Title: Bclaf3, BCLAF1 and THRAP3 family member 3 in Mus musculus [A2AG58]

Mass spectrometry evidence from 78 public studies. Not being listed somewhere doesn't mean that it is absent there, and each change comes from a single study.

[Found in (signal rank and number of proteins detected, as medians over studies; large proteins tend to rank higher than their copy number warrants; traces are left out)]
* induced regulatory T cells  #1200 of 3800 (1 study)
* gastruloids  #1900 of 5000 (1 study)
* spermatogonia  #2300 of 7300 (1 study)
* spermatocytes  #2300 of 7000 (1 study)
* posterior presomitic mesoderm  #2400 of 7400 (1 study)
* mini-oocytes  #2200 of 6000 (1 study)
* MIN6 cells  #2800 of 8300 (1 study)
* cortical GFP-negative cells  #2300 of 4700 (1 study)
* activated CD4+ T cells  #2400 of 4600 (2 studies, 2300 to 2500)
* anterior presomitic mesoderm  #3100 of 7500 (1 study)
* Neuro-2a cells  #3100 of 6900 (3 studies, 2300 to 3800)
* spleen  #3500 of 8600 (3 studies, 3200 to 4200)
* CGR8 cells  #3000 of 6000 (1 study)
* pluripotent stem cells  #3300 of 7000 (1 study)
* embryonic stem cells  #3200 of 6100 (13 studies, middle half 2700 to 3300)
* B cells  #3500 of 7500 (1 study)
* kidney glomerulus  #3900 of 8800 (1 study)
* somites  #3600 of 7500 (1 study)
* mIMCD3 cells  #3200 of 5400 (1 study)
* naive CD4+ T cells  #2700 of 3800 (1 study)
* testis  #3700 of 7200 (1 study)
* T cells  #3800 of 7400 (1 study)
* ML-1 cells  #3700 of 7000 (1 study)
* Th2 cells  #3800 of 7200 (2 studies, 3500 to 4100)
* embryonic fibroblasts  #3800 of 6700 (6 studies, 2200 to 5400)
* immortalized bone marrow-derived macrophages  #3400 of 5100 (1 study)
* lymph node T cells  #4200 of 7000 (1 study)
* small cell lung cancer cells  #3900 of 5700 (1 study)
* cortical neurons  #4800 of 8600 (1 study)
* MH22a cells  #4100 of 6300 (1 study)
* bone marrow inflammatory monocytes  #4400 of 6700 (1 study)
* CD4+ T cells  #4700 of 7400 (2 studies, 4200 to 5200)
* glomeruli  #5400 of 9700 (1 study)
* IMG microglial cells  #5000 of 8100 (1 study)
* CD8+ T cells  #5000 of 7800 (2 studies, 4800 to 5200)
* podocytes  #5000 of 7400 (1 study)
* hepatoma cells  #5500 of 8600 (1 study)
* blood progenitor cells  #5500 of 8300 (1 study)

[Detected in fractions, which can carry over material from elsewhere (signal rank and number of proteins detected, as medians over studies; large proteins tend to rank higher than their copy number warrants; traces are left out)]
* pluripotent stem cells, chromatin  #820 of 5600 (1 study)
* embryonic stem cells, chromatin  #1200 of 5700 (2 studies, 1000 to 1300)
* embryonic stem cells, nucleus  #2000 of 6700 (1 study)

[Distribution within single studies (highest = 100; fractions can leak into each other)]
* posterior presomitic mesoderm 100, anterior presomitic mesoderm 62, somites 38

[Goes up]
* CD3/CD28 stimulation for 48 h vs not stimulated, Foxk1 knockout [CD8+ T cells from wild-type mice]: 2x (n=4)
* 2i + LIF medium vs serum + LIF medium [chromatin purified by SPACE from 46C mouse embryonic stem cells]: 2.1x (n=2)
* epiblast-like cells (48 h differentiation) vs naive embryonic stem cells, both wild type [epiblast-like cells differentiated for 48 h from mouse J1 embryonic stem cells vs naive mouse J1 embryonic stem cells cultured in 2i/LIF]: 7.5x (n=3)
* CpG vs mock [MutuDC dendritic cell line from mouse]: 3.8x (n=3)

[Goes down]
* TLR9 ligand added vs none, in wild-type B cells stimulated with anti-IgM and anti-CD40 [splenic CD23+ B cells from mice, purified and stimulated in vitro]: 1.4x (n=4)
* TLR9 ligand added vs none, in Rock1 knockout B cells stimulated with anti-IgM and anti-CD40 [splenic CD23+ B cells from mice, purified and stimulated in vitro]: 1.3x (n=4)
* Lonp1 siRNA knockdown vs non-targeting siRNA, both in Clpp knockout cells [immortalized mouse embryonic fibroblasts]: quantified only in CLPP KO (n=3)
* 48 h of epiblast-like cell induction vs untreated [mouse embryonic stem cells (E14TG2a) differentiated towards epiblast-like cells]: 1.5x (n=4)
* 72 h of epiblast-like cell induction vs untreated [mouse embryonic stem cells (E14TG2a) differentiated towards epiblast-like cells]: 2.9x (n=4)
* epiblast-like stem cells (72 h) vs 2iL ground state [mouse E14Tg2a embryonic stem cells]: quantified only in 2iL ground state (n=3)
* 2iL to serum/LIF for 3 days vs 2iL [mouse E14Tg2a embryonic stem cells]: quantified only in 2iL ground state (n=3)
* XO vs XX wild type [female 1.8 XX mouse embryonic stem cells]: 2.2x (n=6)
* 72 h vs 0 h [mouse embryonic stem cell-derived gastruloids]: 2.1x (n=3)
* 96 h vs 0 h [mouse embryonic stem cell-derived gastruloids]: 1.8x (n=3)
* 120 h vs 0 h [mouse embryonic stem cell-derived gastruloids]: 2.2x (n=3)
* ethanol vs untreated, in Bbs4 knockout cells [mouse kidney medullary (KM) cells]: quantified only in Bbs4 KO untreated (n=3)
* zygotene vs leptotene spermatocytes [sorted male germ cells from mouse testis]: 2.3x (n=3)

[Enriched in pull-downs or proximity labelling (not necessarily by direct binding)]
* emGFP-RBM15 pull-down (doxycycline-induced) vs uninduced control pull-down [anti-GFP pull-downs from nuclear extracts of mouse embryonic stem cells carrying inducible emGFP-RBM15]: 3.5x (n=2)
* EU-labelled vs no-EU control, 0 h of NANOG degradation [EU-RNA click-chemistry pull-downs from mouse embryonic stem cells]: quantified only in EU 0 h (n=3)
* EU-labelled vs no-EU control, 2 h of NANOG degradation [EU-RNA click-chemistry pull-downs from mouse embryonic stem cells]: quantified only in EU 2 h (n=3)
* EU-labelled vs no-EU control, 6 h of NANOG degradation [EU-RNA click-chemistry pull-downs from mouse embryonic stem cells]: quantified only in EU 6 h (n=3)
* wild-type SFPQ pull-down vs empty vector [co-immunoprecipitations from mouse N2A cells expressing HA-tagged human SFPQ variants or empty vector]: 2.7x (n=4)
* altSFPQ pull-down vs empty vector [co-immunoprecipitations from mouse N2A cells expressing HA-tagged human SFPQ variants or empty vector]: 2.1x (n=4)
* NLS-truncated SFPQ pull-down vs empty vector [co-immunoprecipitations from mouse N2A cells expressing HA-tagged human SFPQ variants or empty vector]: 2.2x (n=4)
* EED pull-down from wild-type vs Eed knockout cells [anti-EED pull-downs from mouse trophoblast stem cells]: quantified only in wild type (n=3)
* KLF5 antibody pull-down vs IgG control [anti-KLF5 and control IgG immunoprecipitations from mouse trophoblast stem cells]: quantified only in TSC KLF5 (n=3)

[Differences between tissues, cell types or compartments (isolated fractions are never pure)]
* GFP-positive interneurons vs GFP-negative cells, both sham [Mus musculus]: quantified only in GFP- sham (n=6)

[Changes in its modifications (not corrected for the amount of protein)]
* S15 and/or S17 phosphorylation (A2AG58): chronic insulin vs untreated, both insulin-stimulated [mouse 3T3-L1 adipocytes differentiated in culture]: 1.6x higher (n=4)
* S15 and/or S17 phosphorylation (A2AG58): JAK2 V617F vs wild-type JAK2, both untreated [mouse Ba/F3 pro-B cells expressing JAK2]: 2.9x lower (n=4)
* S205 phosphorylation (A2AG58): JAK2 V617F vs wild-type JAK2, both untreated [mouse Ba/F3 pro-B cells expressing JAK2]: 1.6x lower (n=4)
* S205 phosphorylation (A2AG58): 72 h of epiblast-like cell induction vs untreated [mouse embryonic stem cells (E14TG2a) differentiated towards epiblast-like cells]: 2.2x lower (n=4)
* S205 phosphorylation (A2AG58): 450 mOsm/l medium vs 350 mOsm/l control, both at 37 °C [quiescent primary lung fibroblasts from mice, grown to confluence in culture]: 1.5x lower (n=2)
* S210 phosphorylation (A2AG58): 4OHT induction of cRAF-ErT2 (2 h) vs non-induced, both with DMSO [Erk1-knockout, Erk2-null mouse embryonic stem cells expressing analogue-sensitive Erk2 Q103A and inducible cRAF-ErT2]: 1.3x higher (n=3)
* S307 phosphorylation (A2AG58): insulin (100 nM, 10 min) vs no insulin, in dexamethasone-treated cells [mouse 3T3-L1 adipocytes differentiated in culture]: 2.6x higher (n=4)
* S307 phosphorylation (A2AG58): chronic insulin vs untreated, both insulin-stimulated [mouse 3T3-L1 adipocytes differentiated in culture]: 1.7x lower (n=4)
* S307 phosphorylation (A2AG58): HBSS starvation (1 h) vs fed DMEM, in ULK1-re-expressing cells [ULK1/ULK2 double knockout mouse embryonic fibroblasts]: 4.5x lower (n=5)
* S307 phosphorylation (A2AG58): 4OHT induction of cRAF-ErT2 (2 h) vs non-induced, both with DMSO [Erk1-knockout, Erk2-null mouse embryonic stem cells expressing analogue-sensitive Erk2 Q103A and inducible cRAF-ErT2]: 1.5x higher (n=3)
* S307 phosphorylation (A2AG58): 1-NM-PP1 vs DMSO pretreatment, both with 4OHT induction [Erk1-knockout, Erk2-null mouse embryonic stem cells expressing analogue-sensitive Erk2 Q103A and inducible cRAF-ErT2]: 1.4x lower (n=3)
* S410 phosphorylation (A2AG58): JAK2 V617F vs wild-type JAK2, both untreated [mouse Ba/F3 pro-B cells expressing JAK2]: quantified only in WT untreated (n=4)
* S410 phosphorylation (A2AG58): ruxolitinib and EPO vs EPO alone, wild-type JAK2 [mouse Ba/F3 pro-B cells expressing JAK2]: 90x lower (n=4)
* S592 phosphorylation (A2AG58): 72 h of epiblast-like cell induction vs untreated [mouse embryonic stem cells (E14TG2a) differentiated towards epiblast-like cells]: quantified only in 0 min (n=4)
* S600 phosphorylation (A2AG58): JAK2 V617F vs wild-type JAK2, both untreated [mouse Ba/F3 pro-B cells expressing JAK2]: 2.9x lower (n=4)
* S78 phosphorylation (A2AG58): chronic insulin vs untreated, both insulin-stimulated [mouse 3T3-L1 adipocytes differentiated in culture]: 1.6x higher (n=4)
* S78 phosphorylation (A2AG58): JAK2 V617F vs wild-type JAK2, both untreated [mouse Ba/F3 pro-B cells expressing JAK2]: 1.6x lower (n=4)
* S78 and/or S80 phosphorylation (A2AG58): 450 mOsm/l medium vs 350 mOsm/l control, both at 37 °C [quiescent primary lung fibroblasts from mice, grown to confluence in culture]: 1.3x lower (n=2)
* S80 phosphorylation (A2AG58): chronic insulin vs untreated, both insulin-stimulated [mouse 3T3-L1 adipocytes differentiated in culture]: 1.6x higher (n=4)
* S80 phosphorylation (A2AG58): JAK2 V617F vs wild-type JAK2, both untreated [mouse Ba/F3 pro-B cells expressing JAK2]: 1.6x lower (n=4)
* T139 phosphorylation (A2AG58): Fgfr2 lacking exon 18 overexpression vs GFP [mouse NMuMG mammary epithelial cells stably expressing the indicated construct]: 2.1x higher (n=4)
* T594 phosphorylation (A2AG58): insulin (100 nM, 10 min) vs no insulin, in dexamethasone-treated cells [mouse 3T3-L1 adipocytes differentiated in culture]: 2.2x higher (n=4)